Title: LRRTM3 (Leucine-rich repeat transmembrane neuronal protein 3) in Homo sapiens

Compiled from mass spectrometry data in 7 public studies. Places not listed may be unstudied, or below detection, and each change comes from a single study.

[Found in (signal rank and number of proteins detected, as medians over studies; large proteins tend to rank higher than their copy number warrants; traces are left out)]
RD cells: no. 3100 of 7700 (2 studies, 3000 to 3200)
cerebral cortex: no. 3200 of 5500 (1 study)

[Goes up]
cortical organoids (IDMA medium) vs undifferentiated iPSCs — 10-week cortical organoids differentiated from human induced pluripotent stem cells vs human induced pluripotent stem cells (UCLiOO017-A-1 line) — quantified only in IDMA organoid (n=3)
day 14 of neuronal differentiation vs undifferentiated iPSCs — human KOLF2.1J iPSCs differentiated into neurons in culture — quantified only in day 14 (n=5)
day 21 of neuronal differentiation vs undifferentiated iPSCs — human KOLF2.1J iPSCs differentiated into neurons in culture — quantified only in day 21 (n=5)
day 28 of neuronal differentiation vs undifferentiated iPSCs — human KOLF2.1J iPSCs differentiated into neurons in culture — quantified only in day 28 (n=5)

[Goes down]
HSV-1 (MOI 0.1, 5 days) vs mock infection — human iPSC-derived (KOLF2.1J) neurons differentiated for 21 days — quantified only in mock 5 d (n=3)
HSV-1 (MOI 1, 5 days) vs mock infection — human iPSC-derived (KOLF2.1J) neurons differentiated for 21 days — quantified only in mock 5 d (n=3)
STAU1 knockdown vs control — human RD embryonal rhabdomyosarcoma cells — 2.8x (n=3)

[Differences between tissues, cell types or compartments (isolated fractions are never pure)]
isolated cerebral vessels vs bulk cortical tissue — cortical brain tissue of healthy adult humans — 4x higher (n=4)